Uncharacterized protein (VIT_18s0001g01430), Vitis vinifera

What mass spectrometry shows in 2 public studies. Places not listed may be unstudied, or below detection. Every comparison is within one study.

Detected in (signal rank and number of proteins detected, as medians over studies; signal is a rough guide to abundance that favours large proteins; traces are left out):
leaf (Vitis vinifera with Grapevine red blotch virus); no. 1300 of 3000 (1 study)
leaf; no. 1400 of 2900 (1 study)
young leaf (Vitis vinifera with Grapevine red blotch virus); no. 1500 of 2400 (1 study)

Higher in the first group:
veraison vs pre-veraison [berry mesocarp of Niagara Rosada grapevine]: 1.9x (n=3)
post-veraison vs pre-veraison [berry mesocarp of Niagara Rosada grapevine]: 2.2x (n=3)